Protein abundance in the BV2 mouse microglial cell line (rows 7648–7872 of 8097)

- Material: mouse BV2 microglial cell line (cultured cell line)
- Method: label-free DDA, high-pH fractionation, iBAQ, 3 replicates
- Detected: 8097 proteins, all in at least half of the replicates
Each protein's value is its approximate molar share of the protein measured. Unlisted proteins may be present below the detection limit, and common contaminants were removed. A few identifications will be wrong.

Azi2 (5-azacytidine-induced protein 2): 0.29 ppm, found in 2 of 3; Chst11 (Carbohydrate sulfotransferase 11): 0.29 ppm; Dhx40 (Probable ATP-dependent RNA helicase DHX40): 0.29 ppm; Cenpi (Centromere protein I): 0.29 ppm; Pld2 (Phospholipase D2): 0.29 ppm; Cpeb2 (Cytoplasmic polyadenylation element-binding protein 2): 0.29 ppm, found in 2 of 3; Mmp12 (Macrophage metalloelastase): 0.29 ppm; Znf131 (Zinc finger protein 131): 0.29 ppm; Rest (RE1-silencing transcription factor): 0.29 ppm; Senp2 (Sentrin-specific protease 2): 0.29 ppm; Haao (3-hydroxyanthranilate 3,4-dioxygenase): 0.29 ppm; Cabin1 (Calcineurin-binding protein cabin-1): 0.28 ppm; Galnt10 (Polypeptide N-acetylgalactosaminyltransferase 10): 0.28 ppm, found in 2 of 3; Plcd3 (1-phosphatidylinositol 4,5-bisphosphate phosphodiesterase delta-3): 0.28 ppm; Whr1 (Winged helix repair factor 1): 0.28 ppm; Sipa1l1 (Signal-induced proliferation-associated 1-like protein 1): 0.28 ppm; Sh3tc1 (SH3 domain and tetratricopeptide repeats 1): 0.28 ppm; Rxylt1 (Ribitol-5-phosphate xylosyltransferase 1): 0.28 ppm, found in 2 of 3; Casz1 (Zinc finger protein castor homolog 1): 0.28 ppm; Donson (Protein downstream neighbor of Son): 0.28 ppm; Mllt10 (Protein AF-10): 0.28 ppm; Rbm15b (Putative RNA-binding protein 15B): 0.28 ppm; Mbtps1 (Membrane-bound transcription factor site-1 protease): 0.28 ppm; Jak2 (Tyrosine-protein kinase JAK2): 0.27 ppm; Gpn2 (GPN-loop GTPase 2): 0.27 ppm, found in 2 of 3; Kmt2b (Histone-lysine N-methyltransferase 2B): 0.27 ppm; Spop (Speckle-type POZ protein): 0.27 ppm, found in 2 of 3; Stx1a (Syntaxin-1A): 0.27 ppm, found in 2 of 3.
Cdh13 (Cadherin-13): 0.27 ppm; Mastl (Serine/threonine-protein kinase greatwall): 0.27 ppm; Csgalnact2 (Chondroitin sulfate N-acetylgalactosaminyltransferase 2): 0.27 ppm; Myorg (Myogenesis-regulating glycosidase): 0.27 ppm; Fgfr1 (Fibroblast growth factor receptor 1): 0.27 ppm; Tnks1bp1 (182 kDa tankyrase-1-binding protein): 0.27 ppm; Prr14l (Proline rich 14-like): 0.27 ppm; Aspn (Asporin): 0.27 ppm, found in 2 of 3; Ing4 (Inhibitor of growth protein 4): 0.26 ppm, found in 2 of 3; Xpc (DNA repair protein complementing XP-C cells homolog): 0.26 ppm; Myo9a (Unconventional myosin-IXa): 0.26 ppm; Cd151 (CD151 antigen): 0.26 ppm, found in 2 of 3; Dvl1 (Segment polarity protein dishevelled homolog DVL-1): 0.26 ppm; Card6 (Caspase recruitment domain family, member 6): 0.26 ppm, found in 2 of 3; Slc26a6 (Solute carrier family 26 member 6): 0.26 ppm, found in 2 of 3; Fzd7/Fzd2 (Frizzled-7): 0.26 ppm, found in 2 of 3; Cep76 (Centrosomal protein of 76 kDa): 0.26 ppm; Zbtb7b (Zinc finger and BTB domain-containing protein 7B): 0.26 ppm, found in 2 of 3; Tcf20 (Transcription factor 20): 0.26 ppm; Kctd20 (BTB/POZ domain-containing protein KCTD20): 0.26 ppm, found in 2 of 3; Cep162 (Centrosomal protein of 162 kDa): 0.26 ppm; Slf2 (SMC5-SMC6 complex localization factor protein 2): 0.26 ppm; Tmem94 (Transmembrane protein 94): 0.25 ppm; Mrnip (MRN complex-interacting protein): 0.25 ppm, found in 2 of 3; Serpinb2 (Plasminogen activator inhibitor 2, macrophage): 0.25 ppm, found in 2 of 3; Lztr1 (Leucine-zipper-like transcriptional regulator 1): 0.25 ppm; Tbc1d12 (TBC1 domain family member 12): 0.25 ppm; Bclaf3 (BCLAF1 and THRAP3 family member 3): 0.25 ppm.
Nrros (Transforming growth factor beta activator LRRC33): 0.25 ppm; Hace1 (E3 ubiquitin-protein ligase HACE1): 0.25 ppm, found in 2 of 3; Col11a1 (Collagen alpha-1(XI) chain): 0.25 ppm, found in 2 of 3; Scaper (S phase cyclin A-associated protein in the ER): 0.25 ppm; Arid4b (AT-rich interactive domain-containing protein 4B): 0.25 ppm; Spata6 (Spermatogenesis-associated protein 6): 0.25 ppm, found in 2 of 3; Ccdc102a (Coiled-coil domain-containing protein 102A): 0.25 ppm; Dnaaf2 (Protein kintoun): 0.25 ppm, found in 2 of 3; Klhl5 (Kelch-like 5): 0.25 ppm, found in 2 of 3; Amotl1 (Angiomotin-like protein 1): 0.25 ppm; Kctd18 (Potassium channel tetramerisation domain containing 18): 0.25 ppm, found in 2 of 3; Ago3 (Protein argonaute-3): 0.25 ppm; Krt18 (Keratin, type I cytoskeletal 18): 0.25 ppm, found in 2 of 3; Dag1 (Dystroglycan 1): 0.24 ppm; Terf1 (Telomeric repeat-binding factor 1): 0.24 ppm; Ubxn2a (UBX domain-containing protein 2A): 0.24 ppm; Tlr6 (Toll-like receptor 6): 0.24 ppm, found in 2 of 3; Lrrc39 (Leucine-rich repeat-containing protein 39): 0.24 ppm, found in 2 of 3; Trps1 (Zinc finger transcription factor Trps1): 0.24 ppm; Aff1 (AF4/FMR2 family member 1): 0.24 ppm; Dusp15 (Dual specificity protein phosphatase 15): 0.24 ppm; Prdm15 (PR domain zinc finger protein 15): 0.24 ppm, found in 2 of 3; Q8BN57 (Protein C3orf33 homolog): 0.24 ppm, found in 2 of 3; Chdh (Choline dehydrogenase, mitochondrial): 0.24 ppm, found in 2 of 3; Tpm2 (Tropomyosin beta chain): 0.24 ppm, found in 2 of 3; Pram1 (PML-RARA-regulated adapter molecule 1): 0.24 ppm; Rpgrip1l (Protein fantom): 0.24 ppm; Klhl7 (Kelch-like protein 7): 0.24 ppm.
Apba1 (Amyloid-beta A4 precursor protein-binding family A member 1): 0.24 ppm; Dcaf15 (DDB1- and CUL4-associated factor 15): 0.24 ppm, found in 2 of 3; Nxpe4 (NXPE family member 4): 0.24 ppm; Plxdc2 (Plexin domain-containing protein 2): 0.24 ppm, found in 2 of 3; Znf335 (Zinc finger protein 335): 0.24 ppm; Nptxr (Neuronal pentraxin receptor): 0.24 ppm; Dnajc14 (DnaJ homolog subfamily C member 14): 0.24 ppm; Dnmt3b (DNA (cytosine-5)-methyltransferase 3B): 0.24 ppm; Fbxw5 (F-box/WD repeat-containing protein 5): 0.24 ppm; Gsta3 (Glutathione S-transferase A3): 0.24 ppm, found in 2 of 3; Mical3 ([F-actin]-monooxygenase MICAL3): 0.24 ppm; Ssh2 (Protein phosphatase Slingshot homolog 2): 0.24 ppm; Hbp1 (HMG box-containing protein 1): 0.23 ppm; Ccdc9b (Coiled-coil domain-containing protein 9B): 0.23 ppm, found in 2 of 3; Kalrn (Kalirin): 0.23 ppm; Depdc7 (DEP domain-containing protein 7): 0.23 ppm; Slx4ip (Protein SLX4IP): 0.23 ppm, found in 2 of 3; Nr1h2 (Oxysterols receptor LXR-beta): 0.23 ppm, found in 2 of 3; Farp2 (FERM, ARHGEF and pleckstrin domain-containing protein 2): 0.23 ppm; Relb (Transcription factor RelB): 0.23 ppm, found in 2 of 3; Angptl3 (Angiopoietin-related protein 3): 0.23 ppm; Ift172 (Intraflagellar transport protein 172 homolog): 0.23 ppm; Ric8b (Chaperone Ric-8B): 0.23 ppm; Arhgap19 (Rho GTPase-activating protein 19): 0.22 ppm, found in 2 of 3; Cep85 (Centrosomal protein of 85 kDa): 0.22 ppm; Pskh1 (Serine/threonine-protein kinase H1): 0.22 ppm; Vps13b (Intermembrane lipid transfer protein VPS13B): 0.22 ppm; Cir1 (Corepressor interacting with RBPJ 1): 0.22 ppm, found in 2 of 3.
Phf12 (PHD finger protein 12): 0.22 ppm; Rnf166 (E3 ubiquitin-protein ligase RNF166): 0.22 ppm, found in 2 of 3; Rgn (Regucalcin): 0.22 ppm, found in 2 of 3; Tbc1d14 (TBC1 domain family member 14): 0.22 ppm; Trim59 (Tripartite motif-containing protein 59): 0.22 ppm, found in 2 of 3; Zdhhc4 (Palmitoyltransferase ZDHHC4): 0.22 ppm, found in 2 of 3; Tnk2 (Activated CDC42 kinase 1): 0.22 ppm; Dlg5 (Disks large homolog 5): 0.22 ppm; Lcat (Phosphatidylcholine-sterol acyltransferase): 0.22 ppm, found in 2 of 3; Trmo (tRNA (adenine(37)-N6)-methyltransferase): 0.22 ppm; Atxn7l3 (Ataxin-7-like protein 3): 0.22 ppm; Cacna1i (Voltage-dependent T-type calcium channel subunit alpha): 0.22 ppm, found in 2 of 3; Pfkfb1 (6-phosphofructo-2-kinase/fructose-2,6-bisphosphatase 1): 0.22 ppm; Gabbr2 (Gamma-aminobutyric acid type B receptor subunit 2): 0.21 ppm, found in 2 of 3; Atp2b4 (Plasma membrane calcium-transporting ATPase 4): 0.21 ppm; Dipk1a (Divergent protein kinase domain 1A): 0.21 ppm; Sla (Src-like-adapter): 0.21 ppm, found in 2 of 3; Hspb7 (Heat shock protein beta-7): 0.21 ppm, found in 2 of 3; Sfmbt1 (Scm-like with four MBT domains protein 1): 0.21 ppm; Evi5l (Ecotropic viral integration site 5 like): 0.21 ppm; Trim27 (Zinc finger protein RFP): 0.21 ppm, found in 2 of 3; Bbs2 (BBSome complex member BBS2): 0.21 ppm; Cspp1 (Centrosome and spindle pole associated protein 1): 0.21 ppm; Dennd2b (DENN domain-containing protein 2B): 0.21 ppm; Ifnar2 (Interferon alpha/beta receptor 2): 0.21 ppm; Axin1 (Axin-1): 0.21 ppm; Traf3ip2 (E3 ubiquitin ligase TRAF3IP2): 0.21 ppm; Nprl2 (GATOR1 complex protein NPRL2): 0.21 ppm, found in 2 of 3.
Abca5 (Cholesterol transporter ABCA5): 0.21 ppm; Rfwd3 (E3 ubiquitin-protein ligase RFWD3): 0.21 ppm; Ets1 (Protein C-ets-1): 0.2 ppm; Arhgef12 (Rho guanine nucleotide exchange factor 12): 0.2 ppm; Dnm1 (Dynamin-1): 0.2 ppm; Klc3 (Kinesin light chain 3): 0.2 ppm, found in 2 of 3; Mctp1 (Multiple C2 and transmembrane domain-containing protein 1): 0.2 ppm; Odf2 (Outer dense fiber protein 2): 0.2 ppm; Ticam1 (TIR domain-containing adapter molecule 1): 0.2 ppm; Pxdn (Peroxidasin homolog): 0.2 ppm, found in 2 of 3; Neu3 (Sialidase-3): 0.2 ppm, found in 2 of 3; Gria2 (Glutamate receptor 2): 0.2 ppm, found in 2 of 3; Prdm10 (PR domain zinc finger protein 10): 0.2 ppm; Mast2 (Microtubule-associated serine/threonine-protein kinase 2): 0.2 ppm; Zscan21 (Zinc finger and SCAN domain-containing protein 21): 0.2 ppm, found in 2 of 3; Smurf2 (E3 ubiquitin-protein ligase SMURF2): 0.2 ppm; Szt2 (KICSTOR complex protein SZT2): 0.2 ppm; Brsk2/Brsk1 (Serine/threonine-protein kinase BRSK2): 0.2 ppm; Ano8 (Anoctamin-8): 0.2 ppm, found in 2 of 3; Nrcam (Neuronal cell adhesion molecule): 0.2 ppm; Spire1 (Protein spire homolog 1): 0.19 ppm; Rexo1 (RNA exonuclease 1 homolog): 0.19 ppm; Map3k15 (Mitogen-activated protein kinase kinase kinase 15): 0.19 ppm; Zswim6 (Zinc finger SWIM domain-containing protein 6): 0.19 ppm, found in 2 of 3; Slc25a37 (Mitoferrin-1): 0.19 ppm, found in 2 of 3; Hjurp (Holliday junction recognition protein): 0.19 ppm; Cenpb (Major centromere autoantigen B): 0.19 ppm, found in 2 of 3; Wdcp (WD repeat and coiled-coil-containing protein): 0.19 ppm.
Sp100 (Nuclear autoantigen Sp-100): 0.19 ppm, found in 2 of 3; Hoxa5/Hoxb5 (Homeobox protein Hox-A5): 0.19 ppm, found in 2 of 3; Mme (Neprilysin): 0.19 ppm, found in 2 of 3; Fbxl4 (F-box/LRR-repeat protein 4): 0.19 ppm, found in 2 of 3; S1pr1 (Sphingosine 1-phosphate receptor 1): 0.19 ppm, found in 2 of 3; Prelid1 (PRELI domain-containing protein 1, mitochondrial): 0.19 ppm, found in 2 of 3; Pdgfa (Platelet-derived growth factor subunit A): 0.19 ppm, found in 2 of 3; Lonrf3 (LON peptidase N-terminal domain and RING finger protein 3): 0.19 ppm; Snapc1 (snRNA-activating protein complex subunit 1): 0.19 ppm; Ice1 (Little elongation complex subunit 1): 0.18 ppm; Scrn1 (Secernin-1): 0.18 ppm, found in 2 of 3; Tnfrsf1a (Tumor necrosis factor receptor superfamily member 1A): 0.18 ppm, found in 2 of 3; Fam169a (Soluble lamin-associated protein of 75 kDa): 0.18 ppm, found in 2 of 3; Mst1 (Hepatocyte growth factor-like protein): 0.18 ppm, found in 2 of 3; Cntln (Centlein): 0.18 ppm, found in 2 of 3; Xrcc2 (DNA repair protein XRCC2): 0.18 ppm, found in 2 of 3; Usp37 (Ubiquitin carboxyl-terminal hydrolase 37): 0.18 ppm; Zranb3 (DNA annealing helicase and endonuclease ZRANB3): 0.18 ppm; Znf146 (Zinc finger protein OZF): 0.18 ppm; Cgn (Cingulin): 0.18 ppm; Zfhx3 (Zinc finger homeobox protein 3): 0.18 ppm; Slbp (Histone RNA hairpin-binding protein): 0.18 ppm, found in 2 of 3; Acacb (Acetyl-CoA carboxylase 2): 0.18 ppm, found in 2 of 3; Cdh6 (Cadherin-6): 0.18 ppm, found in 2 of 3; Npat (Protein NPAT): 0.18 ppm; Chst10 (Carbohydrate sulfotransferase 10): 0.18 ppm, found in 2 of 3; Iffo1 (Non-homologous end joining factor IFFO1): 0.18 ppm; Stk35 (Serine/threonine-protein kinase 35): 0.18 ppm, found in 2 of 3.
Pirb (Paired immunoglobulin-like receptor B): 0.18 ppm; Bbs4 (BBSome complex member BBS4): 0.18 ppm, found in 2 of 3; Lox (Protein-lysine 6-oxidase): 0.17 ppm, found in 2 of 3; Jade2 (E3 ubiquitin-protein ligase Jade-2): 0.17 ppm; Apex2 (DNA-(apurinic or apyrimidinic site) endonuclease 2): 0.17 ppm; Slc4a8 (Electroneutral sodium bicarbonate exchanger 1): 0.17 ppm, found in 2 of 3; Mttp (Microsomal triglyceride transfer protein large subunit): 0.17 ppm; Fanca (Fanconi anemia group A protein homolog): 0.17 ppm; Sipa1l3 (Signal-induced proliferation-associated 1-like protein 3): 0.17 ppm; TCAIM (T-cell activation inhibitor, mitochondrial): 0.17 ppm, found in 2 of 3; Arel1 (Apoptosis-resistant E3 ubiquitin protein ligase 1): 0.17 ppm, found in 2 of 3; Wipf2 (WAS/WASL-interacting protein family member 2): 0.17 ppm; Camk2b (Calcium/calmodulin-dependent protein kinase type II subunit beta): 0.17 ppm, found in 2 of 3; Ift43 (Intraflagellar transport protein 43 homolog): 0.17 ppm, found in 2 of 3; Tlr3 (Toll-like receptor 3): 0.16 ppm; Cep290 (Centrosomal protein of 290 kDa): 0.16 ppm; Abcb11 (Bile salt export pump): 0.16 ppm; Gpatch3 (G patch domain-containing protein 3): 0.16 ppm, found in 2 of 3; Cep152 (Centrosomal protein of 152 kDa): 0.16 ppm; Pgm5 (Phosphoglucomutase-like protein 5): 0.16 ppm; Znf652 (Zinc finger protein 652): 0.16 ppm; Gpsm2 (G-protein-signaling modulator 2): 0.16 ppm; Esco1 (N-acetyltransferase ESCO1): 0.16 ppm; Gpbp1l1 (Vasculin-like protein 1): 0.16 ppm, found in 2 of 3; Trim37 (E3 ubiquitin-protein ligase TRIM37): 0.16 ppm; Fbxo5 (F-box only protein 5): 0.16 ppm, found in 2 of 3; Usp22 (Ubiquitin carboxyl-terminal hydrolase 22): 0.16 ppm, found in 2 of 3; Tbc1d32 (Protein broad-minded): 0.16 ppm.
Klhl36 (Kelch-like protein 36): 0.16 ppm, found in 2 of 3.